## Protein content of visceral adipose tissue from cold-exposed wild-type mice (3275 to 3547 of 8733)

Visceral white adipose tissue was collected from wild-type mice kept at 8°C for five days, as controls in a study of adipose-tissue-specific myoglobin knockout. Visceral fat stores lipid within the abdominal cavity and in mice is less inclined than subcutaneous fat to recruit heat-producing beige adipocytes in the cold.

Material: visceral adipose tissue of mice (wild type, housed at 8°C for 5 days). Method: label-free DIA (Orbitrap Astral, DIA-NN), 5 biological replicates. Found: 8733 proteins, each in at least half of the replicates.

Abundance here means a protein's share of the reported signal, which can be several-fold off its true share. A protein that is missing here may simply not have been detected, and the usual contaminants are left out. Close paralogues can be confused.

3275. Gapvd1 GTPase-activating protein and VPS9 domain-containing protein 1; 14 ppm
3276. Tmem143 Transmembrane protein 143; 14 ppm
3277. Iba57 Iron-sulfur cluster assembly factor IBA57, mitochondrial; 14 ppm
3278. Tmem9b Transmembrane protein 9B; 14 ppm
3279. Aida Axin interactor, dorsalization-associated protein; 14 ppm
3280. Isyna1 Inositol-3-phosphate synthase 1; 14 ppm
3281. Shmt1 Serine hydroxymethyltransferase, cytosolic; 14 ppm
3282. Oxa1l Mitochondrial inner membrane protein OXA1L; 14 ppm
3283. Cdc16 Cell division cycle protein 16 homolog; 14 ppm
3284. Ggct Gamma-glutamylcyclotransferase; 14 ppm
3285. Timm29 Mitochondrial import inner membrane translocase subunit Tim29; 14 ppm
3286. Dnm3 Dynamin-3; 14 ppm
3287. Ebf2 Transcription factor COE2; 14 ppm
3288. Supv3l1 ATP-dependent RNA helicase SUPV3L1, mitochondrial; 14 ppm
3289. S100a9 Protein S100-A9; 14 ppm
3290. Eps8 Epidermal growth factor receptor kinase substrate 8; 14 ppm
3291. Fmc1 Protein FMC1 homolog; 14 ppm
3292. Mthfs 5-formyltetrahydrofolate cyclo-ligase; 14 ppm
3293. Smyd5 Protein-lysine N-trimethyltransferase SMYD5; 14 ppm
3294. Camk2g Calcium/calmodulin-dependent protein kinase type II subunit gamma; 14 ppm
3295. Fam91a1 Protein FAM91A1; 14 ppm
3296. Lmbrd1 Lysosomal cobalamin transport escort protein LMBD1; 14 ppm
3297. Eipr1 EARP and GARP complex-interacting protein 1; 14 ppm
3298. Il16 Pro-interleukin-16; 14 ppm
3299. Cpne2 Copine-2; 14 ppm
3300. Lama5 Laminin subunit alpha-5; 14 ppm
3301. Triobp TRIO and F-actin-binding protein; 14 ppm
3302. Enpp3 Ectonucleotide pyrophosphatase/phosphodiesterase family member 3; 14 ppm
3303. Prmt3 Protein arginine N-methyltransferase 3; 14 ppm
3304. Mt1 Metallothionein-1; 14 ppm
3305. Trrap Transformation/transcription domain-associated protein; 14 ppm
3306. Man2b2 Epididymis-specific alpha-mannosidase; 14 ppm
3307. Scara3 Scavenger receptor class A member 3; 14 ppm
3308. Pxmp2 Peroxisomal membrane protein 2; 14 ppm
3309. Ubfd1 Ubiquitin domain-containing protein UBFD1; 14 ppm
3310. Arhgap45 Rho GTPase-activating protein 45; 14 ppm
3311. Ces3a Carboxylesterase 3A; 14 ppm
3312. Pkp4 Plakophilin-4; 14 ppm
3313. Coa3 Cytochrome c oxidase assembly factor 3 homolog, mitochondrial; 14 ppm
3314. Stam Signal transducing adapter molecule 1; 14 ppm
3315. Abcb6 ATP-binding cassette sub-family B member 6; 14 ppm
3316. Bet1 BET1 homolog; 14 ppm
3317. Tm9sf1 Transmembrane 9 superfamily member 1; 14 ppm
3318. Daam1 Disheveled-associated activator of morphogenesis 1; 14 ppm
3319. Mrps34 Small ribosomal subunit protein mS34; 14 ppm
3320. Ogfr Opioid growth factor receptor; 14 ppm
3321. Slc5a7 High affinity choline transporter 1; 14 ppm
3322. Snx17 Sorting nexin-17; 14 ppm
3323. Gpat4 Glycerol-3-phosphate acyltransferase 4; 14 ppm
3324. Slc9a9 Sodium/hydrogen exchanger 9; 14 ppm
3325. Cnn2 Calponin-2; 14 ppm
3326. Adam17 Disintegrin and metalloproteinase domain-containing protein 17; 14 ppm
3327. Ptgs1 Prostaglandin G/H synthase 1; 14 ppm
3328. Zfpl1 Zinc finger protein-like 1; 14 ppm
3329. Atp7a Copper-transporting ATPase 1; 14 ppm
3330. Ganc Neutral alpha-glucosidase C; 14 ppm
3331. Cept1 Choline/ethanolaminephosphotransferase 1; 14 ppm
3332. Osbpl3 Oxysterol-binding protein-related protein 3; 14 ppm
3333. Tmem70 Transmembrane protein 70, mitochondrial; 14 ppm
3334. Csnk2a2 Casein kinase II subunit alpha'; 14 ppm
3335. Rae1 mRNA export factor; 14 ppm
3336. Htt Huntingtin; 14 ppm
3337. Ube4b Ubiquitin conjugation factor E4 B; 14 ppm
3338. Slc30a7 Zinc transporter 7; 14 ppm
3339. Ccdc90b Coiled-coil domain-containing protein 90B, mitochondrial; 13 ppm
3340. Anks1a Ankyrin repeat and SAM domain-containing protein 1A; 13 ppm
3341. Fam114a2 Protein FAM114A2; 13 ppm
3342. Acy1 Aminoacylase-1; 13 ppm
3343. Lifr Leukemia inhibitory factor receptor; 13 ppm
3344. Anp32e Acidic leucine-rich nuclear phosphoprotein 32 family member E; 13 ppm
3345. Gsdmd Gasdermin-D; 13 ppm
3346. Klc2 Kinesin light chain 2; 13 ppm
3347. Nmt2 Glycylpeptide N-tetradecanoyltransferase 2; 13 ppm
3348. Prkra Interferon-inducible double-stranded RNA-dependent protein kinase activator A; 13 ppm
3349. Edc4 Enhancer of mRNA-decapping protein 4; 13 ppm
3350. Loxl1 Lysyl oxidase homolog 1; 13 ppm
3351. Fbxo22 F-box only protein 22; 13 ppm
3352. Pcmt1 Protein-L-isoaspartate(D-aspartate) O-methyltransferase; 13 ppm
3353. Sra1 Steroid receptor RNA activator 1; 13 ppm
3354. Spryd4 SPRY domain-containing protein 4; 13 ppm
3355. Nubpl Iron-sulfur cluster transfer protein NUBPL; 13 ppm
3356. Napepld N-acyl-phosphatidylethanolamine-hydrolyzing phospholipase D; 13 ppm
3357. Soat1 Sterol O-acyltransferase 1; 13 ppm
3358. Plekha1 Pleckstrin homology domain-containing family A member 1; 13 ppm
3359. Naprt Nicotinate phosphoribosyltransferase; 13 ppm
3360. Son Protein SON; 13 ppm
3361. Slc25a42 Mitochondrial coenzyme A transporter SLC25A42; 13 ppm
3362. Sart3 Spliceosome associated factor 3, U4/U6 recycling protein; 13 ppm
3363. Micu1 Calcium uptake protein 1, mitochondrial; 13 ppm
3364. Mrps6 Small ribosomal subunit protein bS6m; 13 ppm
3365. Eif2s3y Eukaryotic translation initiation factor 2 subunit 3, Y-linked; 13 ppm
3366. Rptor Regulatory-associated protein of mTOR; 13 ppm
3367. Naa10 N-alpha-acetyltransferase 10; 13 ppm
3368. Ppox Protoporphyrinogen oxidase; 13 ppm
3369. Msln Mesothelin; 13 ppm
3370. Edf1 Endothelial differentiation-related factor 1; 13 ppm
3371. Vps13a Intermembrane lipid transfer protein VPS13A; 13 ppm
3372. Rgp1 RAB6A-GEF complex partner protein 2; 13 ppm
3373. Acap2 Arf-GAP with coiled-coil, ANK repeat and PH domain-containing protein 2; 13 ppm
3374. Sccpdh Saccharopine dehydrogenase-like oxidoreductase; 13 ppm
3375. Mark3 MAP/microtubule affinity-regulating kinase 3; 13 ppm
3376. Abca6 ATP-binding cassette sub-family A member 6; 13 ppm
3377. Emc10 ER membrane protein complex subunit 10; 13 ppm
3378. Gar1 H/ACA ribonucleoprotein complex subunit 1; 13 ppm
3379. Zzef1 Zinc finger ZZ-type and EF-hand domain-containing protein 1; 13 ppm
3380. Dctn5 Dynactin subunit 5; 13 ppm
3381. Mrps23 Small ribosomal subunit protein mS23; 13 ppm
3382. Cyp4f14 Leukotriene-B4 omega-hydroxylase 3; 13 ppm
3383. Snx18 Sorting nexin-18; 13 ppm
3384. Babam2 BRISC and BRCA1-A complex member 2; 13 ppm
3385. Coq9 Ubiquinone biosynthesis protein COQ9, mitochondrial; 13 ppm
3386. Rft1 Man(5)GlcNAc(2)-PP-dolichol translocation protein RFT1; 13 ppm
3387. Kank1 KN motif and ankyrin repeat domains 1; 13 ppm
3388. Gucy1a1 Guanylate cyclase soluble subunit alpha-1; 13 ppm
3389. Ciapin1 Anamorsin; 13 ppm
3390. Stk38 Serine/threonine-protein kinase 38; 13 ppm
3391. Eri3 ERI1 exoribonuclease 3; 13 ppm
3392. Crtap Cartilage-associated protein; 13 ppm
3393. Hal Histidine ammonia-lyase; 13 ppm
3394. Ube2l6 Ubiquitin/ISG15-conjugating enzyme E2 L6; 13 ppm
3395. Pmvk Phosphomevalonate kinase; 13 ppm
3396. Ripk1 Receptor-interacting serine/threonine-protein kinase 1; 13 ppm
3397. Limd1 LIM domain-containing protein 1; 13 ppm
3398. Ccs Copper chaperone for superoxide dismutase; 13 ppm
3399. Agk Acylglycerol kinase, mitochondrial; 13 ppm
3400. Dnajc25 DnaJ homolog subfamily C member 25; 13 ppm
3401. Lclat1 Lysocardiolipin acyltransferase 1; 13 ppm
3402. Manba Beta-mannosidase; 13 ppm
3403. Elmo2 Engulfment and cell motility protein 2; 13 ppm
3404. Exoc6b Exocyst complex component 6B; 13 ppm
3405. Phyhd1 Phytanoyl-CoA dioxygenase domain-containing protein 1; 13 ppm
3406. Mrpl3 Large ribosomal subunit protein uL3m; 13 ppm
3407. Ndufv3 NADH dehydrogenase [ubiquinone] flavoprotein 3, mitochondrial; 13 ppm
3408. Ca13 Carbonic anhydrase 13; 13 ppm
3409. Sgta Small glutamine-rich tetratricopeptide repeat-containing protein alpha; 13 ppm
3410. Efnb1 Ephrin-B1; 13 ppm
3411. Dhodh Dihydroorotate dehydrogenase (quinone), mitochondrial; 13 ppm
3412. Brat1 Integrator complex assembly factor BRAT1; 13 ppm
3413. Slc25a13 Electrogenic aspartate/glutamate antiporter SLC25A13, mitochondrial; 13 ppm
3414. Myef2 Myelin expression factor 2; 13 ppm
3415. Faim Fas apoptotic inhibitory molecule 1; 13 ppm
3416. Bcas3 BCAS3 microtubule associated cell migration factor; 13 ppm
3417. Lancl2 LanC-like protein 2; 13 ppm
3418. Supt5h Transcription elongation factor SPT5; 13 ppm
3419. Shank3 SH3 and multiple ankyrin repeat domains protein 3; 13 ppm
3420. Vps50 Syndetin; 13 ppm
3421. Ssrp1 FACT complex subunit SSRP1; 13 ppm
3422. Endod1 Endonuclease domain-containing 1 protein; 13 ppm
3423. Arsb Arylsulfatase B; 13 ppm
3424. Scrn2 Secernin-2; 13 ppm
3425. Rrs1 Ribosome biogenesis regulatory protein homolog; 13 ppm
3426. Degs1 Sphingolipid delta(4)-desaturase DES1; 13 ppm
3427. Mrps5 Small ribosomal subunit protein uS5m; 13 ppm
3428. Gcat 2-amino-3-ketobutyrate coenzyme A ligase, mitochondrial; 13 ppm
3429. Pum1 Pumilio homolog 1; 13 ppm
3430. Txnip Thioredoxin-interacting protein; 13 ppm
3431. Slc66a3 Solute carrier family 66 member 3; 13 ppm
3432. Rabep1 Rab GTPase-binding effector protein 1; 13 ppm
3433. Nudt14 Uridine diphosphate glucose pyrophosphatase NUDT14; 13 ppm
3434. Nup214 Nuclear pore complex protein Nup214; 13 ppm
3435. Hpgd 15-hydroxyprostaglandin dehydrogenase [NAD(+)]; 13 ppm
3436. Vezt Vezatin; 13 ppm
3437. Uchl3 Ubiquitin carboxyl-terminal hydrolase isozyme L3; 13 ppm
3438. Ucp3 Putative mitochondrial transporter UCP3; 13 ppm
3439. Ada Adenosine deaminase; 13 ppm
3440. Fadd FAS-associated death domain protein; 13 ppm
3441. Gaa Lysosomal alpha-glucosidase; 13 ppm
3442. Arfgap2 ADP-ribosylation factor GTPase-activating protein 2; 13 ppm
3443. Srsf4 Serine/arginine-rich splicing factor 4; 13 ppm
3444. Elp3 Elongator complex protein 3; 13 ppm
3445. Rimoc1 RAB7A-interacting MON1-CCZ1 complex subunit 1; 12 ppm
3446. Hspb8 Heat shock protein beta-8; 12 ppm
3447. Comtd1 Catechol O-methyltransferase domain-containing protein 1; 12 ppm
3448. Adgrd1 Adhesion G-protein coupled receptor D1; 12 ppm
3449. Hnrnpdl Heterogeneous nuclear ribonucleoprotein D-like; 12 ppm
3450. Mrpl21 Large ribosomal subunit protein bL21m; 12 ppm
3451. Frmd8 FERM domain-containing protein 8; 12 ppm
3452. Gtf2a2 Transcription initiation factor IIA subunit 2; 12 ppm
3453. Mmaa Methylmalonic aciduria type A homolog, mitochondrial; 12 ppm
3454. Isoc2b Isochorismatase domain-containing protein 2B; 12 ppm
3455. Kif1c Kinesin-like protein KIF1C; 12 ppm
3456. Dmxl1 DmX-like protein 1; 12 ppm
3457. Cog3 Conserved oligomeric Golgi complex subunit 3; 12 ppm
3458. Pirb Paired immunoglobulin-like receptor B; 12 ppm
3459. Sf3a3 Splicing factor 3A subunit 3; 12 ppm
3460. Mrpl10 Large ribosomal subunit protein uL10m; 12 ppm
3461. Znf207 BUB3-interacting and GLEBS motif-containing protein ZNF207; 12 ppm
3462. Nup35 Nucleoporin NUP35; 12 ppm
3463. Rab11fip5 Rab11 family-interacting protein 5; 12 ppm
3464. Dis3 Exosome complex exonuclease RRP44; 12 ppm
3465. Slc6a13 Sodium- and chloride-dependent GABA transporter 2; 12 ppm
3466. Itgb5 Integrin beta-5; 12 ppm
3467. Sap130 Histone deacetylase complex subunit SAP130; 12 ppm
3468. Smarca2 SWI/SNF-related matrix-associated actin-dependent regulator of chromatin subfamily A member 2; 12 ppm
3469. Hdgfl2 Hepatoma-derived growth factor-related protein 2; 12 ppm
3470. Cmtr1 Cap-specific mRNA (nucleoside-2'-O-)-methyltransferase 1; 12 ppm
3471. Ethe1 Persulfide dioxygenase ETHE1, mitochondrial; 12 ppm
3472. Ifnar2 Interferon alpha/beta receptor 2; 12 ppm
3473. Ehbp1l1 EH domain-binding protein 1-like protein 1; 12 ppm
3474. Nup58 Nucleoporin p58/p45; 12 ppm
3475. Tdrp Testis development-related protein; 12 ppm
3476. Sipa1 Signal-induced proliferation-associated protein 1; 12 ppm
3477. P4ha2 Prolyl 4-hydroxylase subunit alpha-2; 12 ppm
3478. Pcbd2 Pterin-4-alpha-carbinolamine dehydratase 2; 12 ppm
3479. Sil1 Nucleotide exchange factor SIL1; 12 ppm
3480. Plxna1 Plexin-A1; 12 ppm
3481. Stmn1 Stathmin; 12 ppm
3482. Glrx5 Glutaredoxin-related protein 5, mitochondrial; 12 ppm
3483. Sqstm1 Sequestosome-1; 12 ppm
3484. Rps6ka4 Ribosomal protein S6 kinase alpha-4; 12 ppm
3485. Emc4 ER membrane protein complex subunit 4; 12 ppm
3486. Lactb Serine beta-lactamase-like protein LACTB, mitochondrial; 12 ppm
3487. Pex2 Peroxisome biogenesis factor 2; 12 ppm
3488. Amy1 Alpha-amylase 1; 12 ppm
3489. Ubqln2 Ubiquilin-2; 12 ppm
3490. Glrx Glutaredoxin-1; 12 ppm
3491. Pcnp PEST proteolytic signal-containing nuclear protein; 12 ppm
3492. Mtrex Exosome RNA helicase MTR4; 12 ppm
3493. Cdk5rap3 CDK5 regulatory subunit-associated protein 3; 12 ppm
3494. Erbin Erbin; 12 ppm
3495. Uba7 Ubiquitin-like modifier-activating enzyme 7; 12 ppm
3496. Snca Alpha-synuclein; 12 ppm
3497. Stx6 Syntaxin-6; 12 ppm
3498. Q8C3W1 Uncharacterized protein C1orf198 homolog; 12 ppm
3499. Plxnd1 Plexin-D1; 12 ppm
3500. Pde1b Dual specificity calcium/calmodulin-dependent 3',5'-cyclic nucleotide phosphodiesterase 1B; 12 ppm
3501. Zfyve1 Zinc finger FYVE domain-containing protein 1; 12 ppm
3502. Slirp SRA stem-loop-interacting RNA-binding protein, mitochondrial; 12 ppm
3503. Kif3b Kinesin-like protein KIF3B; 12 ppm
3504. Mrps22 Small ribosomal subunit protein mS22; 12 ppm
3505. Atg12 Ubiquitin-like protein ATG12; 12 ppm
3506. Vps52 Vacuolar protein sorting-associated protein 52 homolog; 12 ppm
3507. Tmem38b Trimeric intracellular cation channel type B; 12 ppm
3508. Carm1 Histone-arginine methyltransferase CARM1; 12 ppm
3509. Wls Protein wntless homolog; 12 ppm
3510. Gadd45gip1 Large ribosomal subunit protein mL64; 12 ppm
3511. Armc1 Armadillo repeat-containing protein 1; 12 ppm
3512. Rars2 Probable arginine--tRNA ligase, mitochondrial; 12 ppm
3513. Adgrf5 Adhesion G protein-coupled receptor F5; 12 ppm
3514. Gpcpd1 Glycerophosphocholine phosphodiesterase GPCPD1; 12 ppm
3515. Dusp23 Dual specificity protein phosphatase 23; 12 ppm
3516. Atp8a1 Phospholipid-transporting ATPase IA; 12 ppm
3517. Syne1 Nesprin-1; 12 ppm
3518. Ankle2 Ankyrin repeat and LEM domain-containing protein 2; 12 ppm
3519. Gulp1 PTB domain-containing engulfment adapter protein 1; 12 ppm
3520. Mbl1 Mannose-binding protein A; 12 ppm
3521. Wdr59 GATOR2 complex protein WDR59; 12 ppm
3522. Dock11 Dedicator of cytokinesis protein 11; 12 ppm
3523. Col12a1 Collagen alpha-1(XII) chain; 12 ppm
3524. Rbp1 Retinol-binding protein 1; 12 ppm
3525. Rbms2 RNA-binding motif, single-stranded-interacting protein 2; 12 ppm
3526. Map7d1 MAP7 domain-containing protein 1; 12 ppm
3527. Nagpa N-acetylglucosamine-1-phosphodiester alpha-N-acetylglucosaminidase; 12 ppm
3528. Eif2b5 Translation initiation factor eIF2B subunit epsilon; 12 ppm
3529. Dhrs11 Dehydrogenase/reductase SDR family member 11; 12 ppm
3530. Trim47 E3 ubiquitin-protein ligase TRIM47; 12 ppm
3531. Pde12 2',5'-phosphodiesterase 12; 12 ppm
3532. Mlkl Mixed lineage kinase domain-like protein; 12 ppm
3533. Pik3c2a Phosphatidylinositol 4-phosphate 3-kinase C2 domain-containing subunit alpha; 12 ppm
3534. Pvalb Parvalbumin alpha; 12 ppm
3535. Sptlc1 Serine palmitoyltransferase 1; 12 ppm
3536. Snap29 Synaptosomal-associated protein 29; 12 ppm
3537. Cd209d CD209 antigen-like protein D; 12 ppm
3538. Larp4 La-related protein 4; 12 ppm
3539. Slc35f6 Solute carrier family 35 member F6; 12 ppm
3540. Synm Synemin; 12 ppm
3541. Coq7 NADPH-dependent 3-demethoxyubiquinone 3-hydroxylase, mitochondrial; 12 ppm
3542. Aass Alpha-aminoadipic semialdehyde synthase, mitochondrial; 12 ppm, detected in 4 of 5
3543. Nat8l N-acetylaspartate synthetase; 12 ppm
3544. Exosc10 Exosome complex component 10; 12 ppm
3545. Dym Dymeclin; 12 ppm
3546. Flt1 Vascular endothelial growth factor receptor 1; 12 ppm
3547. Rbbp4 Histone-binding protein RBBP4; 12 ppm